# Short-chain fatty acids in feces of rats with running wheels given water

Rats had free access to running wheels and drank plain water instead of antibiotics; their feces were analysed for short-chain fatty acids by gas chromatography–mass spectrometry. These acids come largely from fermentation of dietary fibre and protein by gut bacteria and are absorbed by the colon, where butyrate fuels the lining cells. Voluntary exercise is thought to alter the gut microbial community and the metabolites it produces.

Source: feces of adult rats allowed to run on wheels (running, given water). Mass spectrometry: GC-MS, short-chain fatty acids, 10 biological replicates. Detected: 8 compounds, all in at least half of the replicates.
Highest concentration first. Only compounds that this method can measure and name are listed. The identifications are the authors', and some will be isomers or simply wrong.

{"rank": 1, "metabolite": "Acetic acid"}
{"rank": 2, "metabolite": "Propionic acid"}
{"rank": 3, "metabolite": "Butyric acid"}
{"rank": 4, "metabolite": "Valeric acid"}
{"rank": 5, "metabolite": "Isovaleric acid"}
{"rank": 6, "metabolite": "Hexanoic acid"}
{"rank": 7, "metabolite": "Octanoic acid"}
{"rank": 8, "metabolite": "Heptanoic acid"}

Acetic acid dominates the measured acids, with propionic and butyric acid next. The branched-chain isovaleric acid, a marker of bacterial protein fermentation, and the medium-chain acids are minor.